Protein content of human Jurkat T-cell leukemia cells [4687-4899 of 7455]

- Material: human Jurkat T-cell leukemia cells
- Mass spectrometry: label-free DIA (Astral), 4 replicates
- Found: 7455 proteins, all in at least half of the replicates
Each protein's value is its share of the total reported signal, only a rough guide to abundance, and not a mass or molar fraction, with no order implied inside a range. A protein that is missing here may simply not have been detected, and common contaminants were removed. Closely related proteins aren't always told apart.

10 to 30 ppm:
- ABCC4 ATP-binding cassette sub-family C member 4
- ABRACL Costars family protein ABRACL
- ACTMAP Actin maturation protease
- AFF1 AF4/FMR2 family member 1
- ALCAM CD166 antigen
- ALG13 UDP-N-acetylglucosamine transferase subunit ALG13
- ANKRD13A Ankyrin repeat domain-containing protein 13A
- ANKRD54 Ankyrin repeat domain-containing protein 54
- AP4E1 AP-4 complex subunit epsilon-1
- APOBEC3D DNA dC->dU-editing enzyme APOBEC-3D
- ARB2A Cotranscriptional regulator ARB2A
- ARID1B AT-rich interactive domain-containing protein 1B
- ARID3A AT-rich interactive domain-containing protein 3A
- ARID4A AT-rich interactive domain-containing protein 4A
- ATAD3B ATPase family AAA domain-containing protein 3B
- ATE1 Arginyl-tRNA--protein transferase 1
- ATG16L1 Autophagy-related protein 16-1
- AUH Methylglutaconyl-CoA hydratase, mitochondrial
- BAX Apoptosis regulator BAX
- BECN1 Beclin-1
- BRAF Serine/threonine-protein kinase B-raf
- BRMS1 Breast cancer metastasis-suppressor 1
- C17orf75 Protein Njmu-R1
- CAMK2D Calcium/calmodulin-dependent protein kinase type II subunit delta
- CAMLG Guided entry of tail-anchored proteins factor CAMLG
- CANT1 Soluble calcium-activated nucleotidase 1
- CBX4 E3 SUMO-protein ligase CBX4
- CCNDBP1 Cyclin-D1-binding protein 1
- CDKL3 Cyclin-dependent kinase-like 3
- CEP250 Centrosome-associated protein CEP250
- CEP44 Centrosomal protein of 44 kDa
- CEP76 Centrosomal protein of 76 kDa
- CEP85 Centrosomal protein of 85 kDa
- CIB1 Calcium and integrin-binding protein 1
- CLASRP CLK4-associating serine/arginine rich protein
- CLNS1A Methylosome subunit pICln
- CLSPN Claspin
- CMTR2 Cap-specific mRNA (nucleoside-2'-O-)-methyltransferase 2
- COG1 Conserved oligomeric Golgi complex subunit 1
- COMMD10 COMM domain-containing protein 10
- COQ5 2-methoxy-6-polyprenyl-1,4-benzoquinol methylase, mitochondrial
- CTBP2 C-terminal-binding protein 2
- CTU1 Cytoplasmic tRNA 2-thiolation protein 1
- CUX2 Homeobox protein cut-like 2
- CWC25 Pre-mRNA-splicing factor CWC25 homolog
- DCAF16 DDB1- and CUL4-associated factor 16
- DERL2 Derlin-2
- DESI1 Desumoylating isopeptidase 1
- DGCR8 Microprocessor complex subunit DGCR8
- DHRS1 Dehydrogenase/reductase SDR family member 1
- DMTN Dematin
- DNAJC16 DnaJ homolog subfamily C member 16
- DNMBP Dynamin-binding protein
- DNMT3A DNA (cytosine-5)-methyltransferase 3A
- DPH2 2-(3-amino-3-carboxypropyl)histidine synthase subunit 2
- DUSP11 RNA/RNP complex-1-interacting phosphatase
- DYM Dymeclin
- E2F3 Transcription factor E2F3
- EDEM1 ER degradation-enhancing alpha-mannosidase-like protein 1
- EHMT1 Histone-lysine N-methyltransferase EHMT1
- ERCC5 DNA excision repair protein ERCC-5
- FAM210A Protein FAM210A
- FASTKD1 FAST kinase domain-containing protein 1, mitochondrial
- FGFR1OP2 FGFR1 oncogene partner 2
- FMC1 Protein FMC1 homolog
- FTL Ferritin light chain
- GALK2 N-acetylgalactosamine kinase
- GCFC2 Intron Large complex component GCFC2
- GET1 Guided entry of tail-anchored proteins factor 1
- GID4 Glucose-induced degradation protein 4 homolog
- GIPC2 PDZ domain-containing protein GIPC2
- GLTP Glycolipid transfer protein
- GMEB1 Glucocorticoid modulatory element-binding protein 1
- GNB4 Guanine nucleotide-binding protein subunit beta-4
- GOLGA7 Golgin subfamily A member 7
- GPATCH11 G patch domain-containing protein 11
- GPX1 Glutathione peroxidase 1
- GSDME Gasdermin-E
- GSE1 Genetic suppressor element 1
- GTF2H1 General transcription factor IIH subunit 1
- GTF2H4 General transcription factor IIH subunit 4
- HDAC7 Histone deacetylase 7
- HTRA2 Serine protease HTRA2, mitochondrial
- HUS1 Checkpoint protein HUS1
- ICE2 Little elongation complex subunit 2
- IKBKB Inhibitor of nuclear factor kappa-B kinase subunit beta
- INF2 Inverted formin-2
- IPO13 Importin-13
- ISCA1 Iron-sulfur cluster assembly 1 homolog, mitochondrial
- ISCA2 Iron-sulfur cluster assembly 2 homolog, mitochondrial
- ITGA5 Integrin alpha-5
- KHNYN Protein KHNYN
- LAMTOR5 Ragulator complex protein LAMTOR5
- LCMT2 tRNA wybutosine-synthesizing protein 4
- LIMD1 LIM domain-containing protein 1
- LIN9 Protein lin-9 homolog
- LLGL1 Lethal(2) giant larvae protein homolog 1
- LMBRD2 G-protein coupled receptor-associated protein LMBRD2
- LPP Lipoma-preferred partner
- MAN1A2 Mannosyl-oligosaccharide 1,2-alpha-mannosidase IB
- MAP3K20 Mitogen-activated protein kinase kinase kinase 20
- MAPK8 Mitogen-activated protein kinase 8
- MASTL Serine/threonine-protein kinase greatwall
- MBIP MAP3K12-binding inhibitory protein 1
- MFN1 Mitofusin-1
- MGAT2 Alpha-1,6-mannosyl-glycoprotein 2-beta-N-acetylglucosaminyltransferase
- MICU1 Calcium uptake protein 1, mitochondrial
- MINPP1 Multiple inositol polyphosphate phosphatase 1
- MORC2 ATPase MORC2
- MPP2 MAGUK p55 subfamily member 2
- MRFAP1 MORF4 family-associated protein 1
- MRPL35 Large ribosomal subunit protein bL35m
- MRPS10 Small ribosomal subunit protein uS10m
- MTCL1 Microtubule cross-linking factor 1
- MTMR6 Phosphatidylinositol-3,5-bisphosphate 3-phosphatase MTMR6
- MTMR9 Myotubularin-related protein 9
- MVB12A Multivesicular body subunit 12A
- MYH11 Myosin-11
- NAA40 N-alpha-acetyltransferase 40
- NAT1 Arylamine N-acetyltransferase 1
- NF2 Merlin
- NUDT19 Acyl-coenzyme A diphosphatase NUDT19
- NUP42 Nucleoporin NUP42
- OIP5 Protein Mis18-beta
- OSBPL1A Oxysterol-binding protein-related protein 1
- OXSM 3-oxoacyl-[acyl-carrier-protein] synthase, mitochondrial
- PARP10 Protein mono-ADP-ribosyltransferase PARP10
- PECAM1 Platelet endothelial cell adhesion molecule
- PEX1 Peroxisomal ATPase PEX1
- PHF19 PHD finger protein 19
- PHKA1 Phosphorylase b kinase regulatory subunit alpha, skeletal muscle isoform
- PIAS1 E3 SUMO-protein ligase PIAS1
- PIAS2 E3 SUMO-protein ligase PIAS2
- PIK3CA Phosphatidylinositol 4,5-bisphosphate 3-kinase catalytic subunit alpha isoform
- PIP4P1 Type 1 phosphatidylinositol 4,5-bisphosphate 4-phosphatase
- PKLR Pyruvate kinase PKLR
- PKMYT1 Membrane-associated tyrosine- and threonine-specific cdc2-inhibitory kinase
- PMF1 Polyamine-modulated factor 1
- POLE2 DNA polymerase epsilon subunit 2
- POLR2M DNA-directed RNA polymerase II subunit GRINL1A
- POLR3G DNA-directed RNA polymerase III subunit RPC7
- PPP1R13L RelA-associated inhibitor
- PTK2B Protein-tyrosine kinase 2-beta
- PTK7 Inactive tyrosine-protein kinase 7
- PTPN18 Tyrosine-protein phosphatase non-receptor type 18
- PTPRCAP Protein tyrosine phosphatase receptor type C-associated protein
- RAB3A Ras-related protein Rab-3A
- RAD17 Cell cycle checkpoint protein RAD17
- RAD51AP1 RAD51-associated protein 1
- RAPGEF6 Rap guanine nucleotide exchange factor 6
- RCC1L RCC1-like G exchanging factor-like protein
- RECQL5 ATP-dependent DNA helicase Q5
- RMI2 RecQ-mediated genome instability protein 2
- RNASET2 Ribonuclease T2
- RNF14 E3 ubiquitin-protein ligase RNF14
- RRAS Ras-related protein R-Ras
- RTCA RNA 3'-terminal phosphate cyclase
- RUFY3 Protein RUFY3
- SBF1 Myotubularin-related protein 5
- SEC22A Vesicle-trafficking protein SEC22a
- SETD1A Histone-lysine N-methyltransferase SETD1A
- SETMAR Histone-lysine N-methyltransferase SETMAR
- SFR1 Swi5-dependent recombination DNA repair protein 1 homolog
- SGPP1 Sphingosine-1-phosphate phosphatase 1
- SH3BP1/BARGIN SH3 domain-binding protein 1
- SLC25A25 Mitochondrial adenyl nucleotide antiporter SLC25A25
- SLC9A6 Sodium/hydrogen exchanger 6
- SP110 Sp110 nuclear body protein
- SPINDOC Spindlin interactor and repressor of chromatin-binding protein
- STAMBPL1 AMSH-like protease
- STK17B Serine/threonine-protein kinase 17B
- SV2A Synaptic vesicle glycoprotein 2A
- TAF12 Transcription initiation factor TFIID subunit 12
- TAF2 Transcription initiation factor TFIID subunit 2
- TAX1BP1 Tax1-binding protein 1
- TBC1D22A TBC1 domain family member 22A
- TGS1 Trimethylguanosine synthase
- THTPA Thiamine-triphosphatase
- TIFA TRAF-interacting protein with FHA domain-containing protein A
- TMEM106B Transmembrane protein 106B
- TMEM160 Transmembrane protein 160
- TMEM167B Protein kish-B
- TMEM192 Transmembrane protein 192
- TMEM9 Proton-transporting V-type ATPase complex assembly regulator TMEM9
- TNFAIP3 Tumor necrosis factor alpha-induced protein 3
- TP53I3 Quinone oxidoreductase PIG3
- TPRKB EKC/KEOPS complex subunit TPRKB
- TRAPPC2/TRAPPC2B Trafficking protein particle complex subunit 2
- TRIM11 E3 ubiquitin-protein ligase TRIM11
- TRIM32 E3 ubiquitin-protein ligase TRIM32
- TRIM41 E3 ubiquitin-protein ligase TRIM41
- TRIP11 Thyroid receptor-interacting protein 11
- TRPV2 Transient receptor potential cation channel subfamily V member 2
- TSEN34 tRNA-splicing endonuclease subunit Sen34
- TTC9C Tetratricopeptide repeat protein 9C
- TUBD1 Tubulin delta chain
- UBE2E2 Ubiquitin-conjugating enzyme E2 E2
- UHRF2 E3 ubiquitin-protein ligase UHRF2
- UIMC1 BRCA1-A complex subunit RAP80
- URGCP Up-regulator of cell proliferation
- UTRN Utrophin
- VPS26C Vacuolar protein sorting-associated protein 26C
- WASHC1/WASH2P/WASH3P WASH complex subunit 1
- WDR13 WD repeat-containing protein 13
- WDR54 WD repeat-containing protein 54
- WDR81 WD repeat-containing protein 81
- WDR91 WD repeat-containing protein 91
- YOD1 Ubiquitin thioesterase OTU1
- ZMYM3 Zinc finger MYM-type protein 3
- ZMYND11 Zinc finger MYND domain-containing protein 11
- ZNF512B Zinc finger protein 512B
- ZNF740 Zinc finger protein 740
- ZNHIT6 Box C/D snoRNA protein 1